Title: Arabidopsis thaliana AHA2 ATPase 2, plasma membrane-type

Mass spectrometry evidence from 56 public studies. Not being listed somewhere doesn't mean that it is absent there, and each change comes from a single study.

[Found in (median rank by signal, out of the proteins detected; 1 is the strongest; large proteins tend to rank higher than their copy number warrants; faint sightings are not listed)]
- cell suspension culture [#150 of 4800 (1 study)]
- root [#180 of 5700 (6 studies, 66 to 950)]
- seedling [#300 of 3800 (17 studies, middle half 150 to 550)]
- whole plant [#560 of 4600 (5 studies, 350 to 1300)]
- cultured cells [#540 of 3500 (3 studies, 39 to 1100)]
- seedling (Arabidopsis thaliana with Actinacidiphila cocklensis) [#440 of 2400 (1 study)]
- seedling (Arabidopsis thaliana with Actinacidiphila bryophytorum) [#460 of 2400 (1 study)]
- shoot [#840 of 4400 (5 studies, 620 to 1100)]
- rosette [#840 of 3800 (3 studies, 540 to 1200)]
- embryo [#680 of 1900 (1 study)]
- leaf [#1100 of 2600 (10 studies, middle half 540 to 1300)]
- leaf epidermis [#2400 of 3700 (1 study)]
- seed [#5000 of 7800 (1 study)]

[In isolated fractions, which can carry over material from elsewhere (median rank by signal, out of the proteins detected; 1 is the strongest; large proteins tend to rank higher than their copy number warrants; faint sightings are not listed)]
- root, plasma membrane [#1 of 4800 (1 study)]
- hypocotyl, membranes [#58 of 910 (1 study)]
- cultured cells, clathrin-coated vesicles [#150 of 3400 (1 study)]
- leaf, Golgi apparatus [#110 of 730 (1 study)]
- inflorescence, nuclei-enriched extract [#490 of 3200 (1 study)]
- leaf, membranes [#410 of 2000 (2 studies, 350 to 480)]

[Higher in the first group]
- dry seeds of Arabidopsis thaliana; YFP-AFP2 overexpression vs Col-0 wild type: 3× (n=3)
- dry seeds of Arabidopsis thaliana; YFP-AFP2 overexpression vs dwa1 dwa2 double mutant, both in dwa1 dwa2 background: 3.9× (n=3)
- rosette leaves of hydroponically grown Arabidopsis thaliana Col-0 plants; iron deficiency vs control: 1.8× (n=4)
- roots of Arabidopsis thaliana seedlings; G. diazotrophicus PAL5 volatiles (21 days) vs no volatiles: 3.2× (n=3)

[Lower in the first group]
- whole seedlings of Arabidopsis thaliana Col-0 grown 3 days in the dark; 72 h white light vs 0 h (etiolated): 1.8× (n=3)
- whole seedlings of Arabidopsis thaliana Col-0 grown 3 days in the dark; 96 h white light vs 0 h (etiolated): 1.7× (n=3)
- whole Arabidopsis thaliana plants; var1-1 mutant vs wild type, under cold stress at 12 °C: 1.5× (n=3)
- Arabidopsis thaliana plants; carbon starvation vs control with carbon, in atg5 knockout: 1.6× (n=4)
- Arabidopsis thaliana plants; carbon starvation vs control with carbon, in atg7 knockout: 2.1× (n=4)
- Arabidopsis thaliana plants; carbon starvation vs control with carbon, in atg8 nine-gene mutant: 1.6× (n=4)